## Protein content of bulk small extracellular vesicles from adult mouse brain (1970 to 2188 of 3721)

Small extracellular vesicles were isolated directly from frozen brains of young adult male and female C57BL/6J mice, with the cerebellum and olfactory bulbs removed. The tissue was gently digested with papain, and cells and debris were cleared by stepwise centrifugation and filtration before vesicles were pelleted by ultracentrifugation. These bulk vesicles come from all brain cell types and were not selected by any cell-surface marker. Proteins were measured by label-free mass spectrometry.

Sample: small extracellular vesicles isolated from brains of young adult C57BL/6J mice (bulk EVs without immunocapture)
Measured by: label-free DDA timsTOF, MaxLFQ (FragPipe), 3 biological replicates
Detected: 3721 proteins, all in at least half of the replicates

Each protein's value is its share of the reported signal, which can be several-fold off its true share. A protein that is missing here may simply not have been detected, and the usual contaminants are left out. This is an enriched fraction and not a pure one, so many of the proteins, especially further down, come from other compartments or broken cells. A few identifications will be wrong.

rank	symbol	protein	amount (ppm)	found in	known location
1970	Cd151	CD151 antigen	110	3/3	cell membrane
1971	Sdf4	45 kDa calcium-binding protein	110	3/3	Golgi
1972	Dipk1b	Divergent protein kinase domain 1B	110	3/3	endoplasmic reticulum
1973	Prune2	Protein prune homolog 2	110	3/3	cytoplasm
1974	Gabrb1	Gamma-aminobutyric acid receptor subunit beta-1	110	3/3	postsynaptic cell membrane and cell membrane
1975	Txndc12	Thioredoxin domain-containing protein 12	110	3/3	endoplasmic reticulum
1976	Pacsin2	Protein kinase C and casein kinase substrate in neurons protein 2	110	3/3	cytoplasm and cytoskeleton
1977	Fyn	Tyrosine-protein kinase Fyn	110	3/3	cytoplasm and nucleus
1978	Efr3a	Protein EFR3 homolog A	110	3/3	cell membrane and cytoplasm
1979	Naxe	NAD(P)H-hydrate epimerase	110	3/3	mitochondrion and secreted
1980	Lmbrd1	Lysosomal cobalamin transport escort protein LMBD1	110	3/3	endoplasmic reticulum and lysosome
1981	Cdh10	Cadherin-10	110	3/3	cell membrane
1982	Tnpo3	Transportin-3	110	3/3	nucleus and cytoplasm
1983	Pex5l	PEX5-related protein	110	3/3	cytoplasm and membrane
1984	Ampd3	AMP deaminase 3	110	3/3	
1985	Slc6a3	Sodium-dependent dopamine transporter	110	3/3	cell membrane and cell projection
1986	Stxbp5l	Syntaxin-binding protein 5-like	110	3/3	cytoplasm and cell membrane
1987	Gng13	Guanine nucleotide-binding protein G(I)/G(S)/G(O) subunit gamma-13	110	3/3	cell membrane
1988	Snd1	Staphylococcal nuclease domain-containing protein 1	110	3/3	cytoplasm and nucleus
1989	Enoph1	Enolase-phosphatase E1	110	3/3	cytoplasm and nucleus
1990	Mpi	Mannose-6-phosphate isomerase	110	3/3	cytoplasm
1991	Dclk2	Serine/threonine-protein kinase DCLK2	110	3/3	cytoplasm and cytoskeleton
1992	Susd2	Sushi domain-containing protein 2	110	3/3	cell membrane
1993	Vps26a	Vacuolar protein sorting-associated protein 26A	110	3/3	cytoplasm and endosome membrane
1994	Ddx39b	Spliceosome RNA helicase Ddx39b	110	3/3	nucleus and cytoplasm
1995	Cers6	Ceramide synthase 6	110	3/3	endoplasmic reticulum
1996	Mindy2	Ubiquitin carboxyl-terminal hydrolase MINDY-2	110	3/3	
1997	Map1lc3b	Microtubule-associated protein 1 light chain 3 beta	110	3/3	cytoplasmic vesicle and autophagosome membrane
1998	Erg28	Ergosterol biosynthetic protein 28 homolog	110	3/3	endoplasmic reticulum
1999	Wasf2	Actin-binding protein WASF2	110	3/3	cytoplasm and cytoskeleton
2000	Fgd2	FYVE, RhoGEF and PH domain-containing protein 2	110	2/3	cytoplasm and nucleus
2001	Clcn6	H(+)/Cl(-) exchange transporter 6	110	3/3	late endosome membrane
2002	Derl1	Derlin-1	110	3/3	endoplasmic reticulum
2003	Eif4a3	Eukaryotic initiation factor 4A-III	110	3/3	nucleus and cytoplasm
2004	Fibp	Acidic fibroblast growth factor intracellular-binding protein	110	3/3	nucleus and endomembrane system
2005	Yipf6	Protein YIPF6	110	3/3	Golgi
2006	Ndufa11	NADH dehydrogenase [ubiquinone] 1 alpha subcomplex subunit 11	110	3/3	mitochondrion
2007	Asap1	Arf-GAP with SH3 domain, ANK repeat and PH domain-containing protein 1	110	3/3	cytoplasm and membrane
2008	Mtco1	Cytochrome c oxidase subunit 1	110	3/3	mitochondrion
2009	Tspan8	Tetraspanin-8	110	3/3	cell membrane
2010	Washc5	WASH complex subunit 5	110	3/3	cytoplasm and cytosol
2011	Nutf2	Nuclear transport factor 2	110	3/3	cytoplasm and cytosol
2012	Gapvd1	GTPase-activating protein and VPS9 domain-containing protein 1	110	3/3	membrane and endosome
2013	Slc16a7	Monocarboxylate transporter 2	110	3/3	cell membrane and cytoplasm
2014	Gtpbp1	GTP-binding protein 1	110	3/3	cytoplasm
2015	Matr3	Matrin-3	110	3/3	nucleus
2016	Epm2aip1	EPM2A-interacting protein 1	110	3/3	endoplasmic reticulum
2017	Dpy19l1	Protein C-mannosyl-transferase DPY19L1	110	3/3	endoplasmic reticulum
2018	Olfm2	Noelin-2	110	3/3	secreted and synapse
2019	Itpka	Inositol-trisphosphate 3-kinase A	110	3/3	cytoplasm and cytoskeleton
2020	Itgb8	Integrin beta-8	110	3/3	cell membrane
2021	Ndufb5	NADH dehydrogenase [ubiquinone] 1 beta subcomplex subunit 5, mitochondrial	110	3/3	mitochondrion
2022	Lhfpl3	LHFPL tetraspan subfamily member 3 protein	110	3/3	membrane
2023	Adrm1	Proteasomal ubiquitin receptor ADRM1	110	3/3	cytoplasm and nucleus
2024	Slc10a4	Sodium/bile acid cotransporter 4	110	3/3	cell membrane
2025	Cnih2	Protein cornichon homolog 2	110	3/3	endoplasmic reticulum and postsynaptic density
2026	Nell2	Protein kinase C-binding protein NELL2	110	3/3	secreted
2027	Ttc39c	Tetratricopeptide repeat protein 39C	110	3/3	
2028	Unc13a	Protein unc-13 homolog A	110	3/3	cytoplasm and cell membrane
2029	Ufd1	Ubiquitin recognition factor in ER-associated degradation protein 1	110	3/3	nucleus and cytoplasm
2030	Ap1g1	AP-1 complex subunit gamma-1	110	3/3	Golgi and cytoplasmic vesicle
2031	Eogt	EGF domain-specific O-linked N-acetylglucosamine transferase	110	3/3	endoplasmic reticulum
2032	Npc1	NPC intracellular cholesterol transporter 1	110	3/3	late endosome membrane and lysosome
2033	Gpd2	Glycerol-3-phosphate dehydrogenase, mitochondrial	110	3/3	mitochondrion
2034	Myl9	Myosin regulatory light polypeptide 9	110	3/3	cytoplasm and cytoskeleton
2035	Vamp3	Vesicle-associated membrane protein 3	110	3/3	early endosome membrane and recycling endosome membrane
2036	Trpv2	Transient receptor potential cation channel subfamily V member 2	110	3/3	cell membrane and cytoplasm
2037	Atp1a4	Sodium/potassium-transporting ATPase subunit alpha-4	110	3/3	cell membrane
2038	Tpcn1	Two pore calcium channel protein 1	110	3/3	lysosome and endosome membrane
2039	Trappc11	Trafficking protein particle complex subunit 11	110	3/3	Golgi
2040	Plxnd1	Plexin-D1	110	3/3	cell membrane and cell projection
2041	Sgsm1	Small G protein signaling modulator 1	110	3/3	Golgi and cytoplasm
2042	Itga4	Integrin alpha-4	110	3/3	membrane
2043	Snx5	Sorting nexin-5	110	3/3	endosome and early endosome
2044	Plxdc2	Plexin domain-containing protein 2	110	3/3	membrane
2045	Syt5	Synaptotagmin-5	110	3/3	cytoplasmic vesicle and secretory vesicle
2046	Ndufb6	NADH dehydrogenase [ubiquinone] 1 beta subcomplex subunit 6	110	3/3	mitochondrion
2047	Rnf14	E3 ubiquitin-protein ligase RNF14	110	3/3	cytoplasm and nucleus
2048	Rogdi	Protein rogdi homolog	110	3/3	nucleus and presynapse
2049	Mthfd1	C-1-tetrahydrofolate synthase, cytoplasmic	110	3/3	cytoplasm
2050	Hgs	Hepatocyte growth factor-regulated tyrosine kinase substrate	110	3/3	cytoplasm and early endosome membrane
2051	Ntsr2	Neurotensin receptor type 2	110	3/3	cell membrane
2052	Rasal1	RasGAP-activating-like protein 1	110	3/3	
2053	Il1rapl1	Interleukin-1 receptor accessory protein-like 1	110	3/3	cell membrane and cytoplasm
2054	Rp2	Protein XRP2	110	3/3	cell membrane and cell projection
2055	Dkk3	Dickkopf-related protein 3	110	3/3	secreted
2056	Kcnip2	A-type potassium channel modulatory protein KCNIP2	110	3/3	cell membrane
2057	Tmem198	Transmembrane protein 198	110	3/3	membrane and cell membrane
2058	Sec62	Translocation protein SEC62	110	3/3	endoplasmic reticulum
2059	Ampd2	AMP deaminase 2	110	3/3	
2060	Slc39a10	Zinc transporter ZIP10	110	3/3	cell membrane and apical cell membrane
2061	Gabrd	Gamma-aminobutyric acid receptor subunit delta	110	3/3	cell membrane
2062	Ugdh	UDP-glucose 6-dehydrogenase	110	2/3	
2063	Slc30a6	Zinc transporter 6	110	3/3	Golgi
2064	Itga3	Integrin alpha-3	110	3/3	cell membrane and cell projection
2065	Phb2	Prohibitin-2	110	3/3	mitochondrion and cytoplasm
2066	Tjp1	Tight junction protein 1	110	3/3	cell membrane and cell junction
2067	Nccrp1	F-box only protein 50	110	2/3	cytoplasm
2068	Dlst	Dihydrolipoyllysine-residue succinyltransferase component of 2-oxoglutarate dehydrogenase complex, mitochondrial	110	3/3	mitochondrion and nucleus
2069	Slc31a1	High affinity copper uptake protein 1	100	3/3	cell membrane and early endosome membrane
2070	Ankfy1	Rabankyrin-5	100	3/3	cytoplasm and endosome membrane
2071	Tmem47	Transmembrane protein 47	100	3/3	membrane and cell junction
2072	Npdc1	Neural proliferation differentiation and control protein 1	100	3/3	membrane
2073	Adora1	Adenosine receptor A1	100	3/3	cell membrane
2074	Sh3bgrl	Adapter Sh3bgrl	100	3/3	cytoplasm and cytosol
2075	Hspa9	Stress-70 protein, mitochondrial	100	3/3	mitochondrion and nucleus
2076	Stxbp3	Syntaxin-binding protein 3	100	3/3	cytoplasm and cytosol
2077	Csde1	Cold shock domain-containing protein E1	100	3/3	cytoplasm and stress granule
2078	Serpinb6	Serpin B6	100	3/3	cytoplasm
2079	Copg2	Coatomer subunit gamma-2	100	3/3	cytoplasm and cytosol
2080	Gbf1	Golgi-specific brefeldin A-resistance guanine nucleotide exchange factor 1	100	3/3	Golgi and endoplasmic reticulum
2081	Gnpat	Dihydroxyacetone phosphate acyltransferase	100	3/3	peroxisome
2082	Icam5	Intercellular adhesion molecule 5	100	3/3	membrane
2083	Kcnq2	Potassium voltage-gated channel subfamily KQT member 2	100	3/3	cell membrane
2084	Fn3k	Fructosamine-3-kinase	100	3/3	
2085	Brcc3	Lys-63-specific deubiquitinase BRCC36	100	3/3	nucleus and cytoplasm
2086	Mcts1	Malignant T-cell-amplified sequence 1	100	3/3	cytoplasm
2087	Tmem127	Transmembrane protein 127	100	3/3	cell membrane and cytoplasm
2088	Grk2	Beta-adrenergic receptor kinase 1	100	3/3	cytoplasm and cell membrane
2089	Gal3st3	Galactose-3-O-sulfotransferase 3	100	3/3	Golgi
2090	Hnrnpl	Heterogeneous nuclear ribonucleoprotein L	100	3/3	nucleus and nucleoplasm
2091	Dtd1	D-aminoacyl-tRNA deacylase 1	100	3/3	nucleus and cytoplasm
2092	Gns	N-acetylglucosamine-6-sulfatase	100	3/3	lysosome
2093	Psen1	Presenilin-1	100	3/3	endoplasmic reticulum and Golgi
2094	Dnaja2	DnaJ homolog subfamily A member 2	100	3/3	membrane
2095	Fbxl16	F-box/LRR-repeat protein 16	100	3/3	
2096	Cyb5b	Cytochrome b5 type B	100	3/3	mitochondrion
2097	Stk39	STE20/SPS1-related proline-alanine-rich protein kinase	100	3/3	cytoplasm and nucleus
2098	Rhbdd3	Rhomboid domain-containing protein 3	100	3/3	membrane
2099	Oxct1	Succinyl-CoA:3-ketoacid coenzyme A transferase 1, mitochondrial	100	3/3	mitochondrion
2100	Dbn1	Drebrin	100	3/3	cytoplasm and cell projection
2101	Dlg3	Disks large homolog 3	100	3/3	
2102	Nt5e	5'-nucleotidase	100	3/3	cell membrane
2103	Purg	Purine-rich element-binding protein gamma	100	3/3	nucleus
2104	Trappc10	Trafficking protein particle complex subunit 10	100	3/3	Golgi
2105	Eif1ax	Eukaryotic translation initiation factor 1A, X-chromosomal	100	3/3	cytoplasm
2106	Ggps1	Geranylgeranyl pyrophosphate synthase	100	3/3	cytoplasm and perinuclear region
2107	Clic1	Chloride intracellular channel protein 1	100	3/3	nucleus and cytoplasm
2108	Acan	Aggrecan core protein	100	3/3	secreted and extracellular space
2109	Daam1	Disheveled-associated activator of morphogenesis 1	100	3/3	cytoplasm and cytoskeleton
2110	Aph1a	Gamma-secretase subunit APH-1A	100	3/3	endoplasmic reticulum and Golgi
2111	Dmd	Dystrophin	100	2/3	cell membrane and sarcolemma
2112	Nfasc	Neurofascin	100	3/3	cell membrane
2113	Tufm	Elongation factor Tu, mitochondrial	100	3/3	mitochondrion
2114	Mapre2	Microtubule-associated protein RP/EB family member 2	100	3/3	cytoplasm and cytoskeleton
2115	Nop58	Nucleolar protein 58	100	3/3	nucleus and nucleolus
2116	Copz1	Coatomer subunit zeta-1	100	3/3	cytoplasm and Golgi
2117	Ptprt	Receptor-type tyrosine-protein phosphatase T	100	3/3	membrane
2118	Kcna6	Potassium voltage-gated channel subfamily A member 6	100	3/3	cell membrane
2119	Ntrk3	NT-3 growth factor receptor	100	3/3	membrane
2120	Tmem205	Transmembrane protein 205	100	3/3	membrane
2121	Adcy9	Adenylate cyclase type 9	100	3/3	cell membrane
2122	Slc25a22	Mitochondrial glutamate carrier 1	100	3/3	mitochondrion
2123	Mcoln1	Mucolipin-1	100	3/3	late endosome membrane and lysosome
2124	Fah	Fumarylacetoacetase	100	3/3	
2125	Emc3	ER membrane protein complex subunit 3	100	3/3	endoplasmic reticulum
2126	Ighm	Immunoglobulin heavy constant mu	100	3/3	secreted and cell membrane
2127	Mrpl22	Large ribosomal subunit protein uL22m	100	3/3	mitochondrion
2128	Fabp5	Fatty acid-binding protein 5	100	3/3	cytoplasm and nucleus
2129	Gars1	Glycine--tRNA ligase	100	3/3	cytoplasm and mitochondrion
2130	Adk	Adenosine kinase	100	3/3	nucleus and cytoplasm
2131	Chl1	Neural cell adhesion molecule L1-like protein	100	3/3	cell membrane and secreted
2132	Xpo5	Exportin-5	100	3/3	nucleus and cytoplasm
2133	Inpp4a	Inositol polyphosphate-4-phosphatase type I A	100	3/3	early endosome membrane and recycling endosome membrane
2134	Fam234a	Protein FAM234A	100	3/3	membrane
2135	Dhrs7b	Dehydrogenase/reductase SDR family member 7B	100	3/3	endoplasmic reticulum
2136	Dpp3	Dipeptidyl peptidase 3	100	3/3	cytoplasm and cytosol
2137	Ace	Angiotensin-converting enzyme	100	3/3	cell membrane and cytoplasm
2138	Saraf	Store-operated calcium entry-associated regulatory factor	100	3/3	endoplasmic reticulum
2139	Tbcb	Tubulin-folding cofactor B	100	3/3	cytoplasm and cytoskeleton
2140	Rack1	Small ribosomal subunit protein RACK1	100	3/3	cell membrane and cytoplasm
2141	Kctd5	BTB/POZ domain-containing protein KCTD5	100	3/3	cytoplasm and cytosol
2142	Mrpl21	Large ribosomal subunit protein bL21m	100	3/3	mitochondrion
2143	Apoa1	Apolipoprotein A-I	100	3/3	secreted
2144	Stom	Stomatin	100	3/3	cell membrane and cytoplasm
2145	Lypla2	Acyl-protein thioesterase 2	100	3/3	cytoplasm
2146	Kdsr	3-ketodihydrosphingosine reductase	100	3/3	endoplasmic reticulum
2147	Prdx4	Peroxiredoxin-4	100	3/3	cytoplasm and endoplasmic reticulum
2148	Dipk2a	Divergent protein kinase domain 2A	100	3/3	Golgi and cytoplasmic vesicle
2149	Ckap4	Cytoskeleton-associated protein 4	100	3/3	endoplasmic reticulum and cell membrane
2150	Disp2	Protein dispatched homolog 2	100	3/3	membrane
2151	Hsd17b11	Estradiol 17-beta-dehydrogenase 11	100	3/3	endoplasmic reticulum and lipid droplet
2152	Timp2	Metalloproteinase inhibitor 2	100	3/3	secreted
2153	Crybb1	Beta-crystallin B1	100	3/3	
2154	Trappc2	Trafficking protein particle complex subunit 2	100	3/3	cytoplasm and perinuclear region
2155	Sdhc	Succinate dehydrogenase cytochrome b560 subunit, mitochondrial	100	3/3	mitochondrion
2156	Galnt17	Polypeptide N-acetylgalactosaminyltransferase 17	100	3/3	Golgi
2157	Gga2	ADP-ribosylation factor-binding protein GGA2	100	3/3	Golgi and endosome membrane
2158	Kcnc3	Voltage-gated potassium channel KCNC3	100	2/3	cell membrane and presynaptic cell membrane
2159	Lpcat3	Lysophospholipid acyltransferase 5	100	3/3	endoplasmic reticulum
2160	Eloc	Elongin-C	100	3/3	nucleus
2161	Pitpnm1	Membrane-associated phosphatidylinositol transfer protein 1	100	3/3	cytoplasm and Golgi
2162	Zdhhc9	Palmitoyltransferase ZDHHC9	100	3/3	endoplasmic reticulum and Golgi
2163	Cntnap2	Contactin-associated protein-like 2	100	3/3	membrane and cell projection
2164	Ifitm3	Interferon-induced transmembrane protein 3	100	3/3	cell membrane and late endosome membrane
2165	Ctsa	Lysosomal protective protein	100	3/3	lysosome
2166	Lamb2	Laminin subunit beta-2	100	3/3	secreted and extracellular space
2167	Clptm1l	Lipid scramblase CLPTM1L	100	3/3	endoplasmic reticulum
2168	Minpp1	Multiple inositol polyphosphate phosphatase 1	100	3/3	endoplasmic reticulum and secreted
2169	Cdh2	Cadherin-2	100	3/3	cell membrane and sarcolemma
2170	Cmtm6	CKLF-like MARVEL transmembrane domain-containing protein 6	100	3/3	cell membrane and early endosome membrane
2171	Prmt5	Protein arginine N-methyltransferase 5	100	3/3	cytoplasm and nucleus
2172	Adissp	Adipose-secreted signaling protein	100	3/3	secreted
2173	Itga1	Integrin alpha-1	100	3/3	membrane
2174	Pgp	Glycerol-3-phosphate phosphatase	100	3/3	
2175	Tmem9	Proton-transporting V-type ATPase complex assembly regulator TMEM9	100	3/3	lysosome and late endosome membrane
2176	Ptgs1	Prostaglandin G/H synthase 1	100	3/3	microsome membrane and endoplasmic reticulum
2177	Dnm2	Dynamin-2	100	3/3	cytoplasm and cytoskeleton
2178	Rbx1	E3 ubiquitin-protein ligase RBX1	100	3/3	cytoplasm and nucleus
2179	Gpr107	Protein GPR107	99	3/3	cell membrane and Golgi
2180	Ica1	Islet cell autoantigen 1	99	3/3	cytoplasm and cytosol
2181	Cryz	Quinone oxidoreductase	99	3/3	cytoplasm
2182	Slc35b1	Solute carrier family 35 member B1	99	3/3	endoplasmic reticulum
2183	Strn	Striatin	99	3/3	cytoplasm and membrane
2184	Abhd16a	Phosphatidylserine lipase ABHD16A	99	3/3	membrane
2185	Naa15	N-alpha-acetyltransferase 15, NatA auxiliary subunit	99	3/3	cytoplasm and nucleus
2186	Snx12	Sorting nexin-12	99	3/3	membrane
2187	Tyro3	Tyrosine-protein kinase receptor TYRO3	99	3/3	cell membrane
2188	Scn3b	Sodium channel regulatory subunit beta-3	99	3/3	cell membrane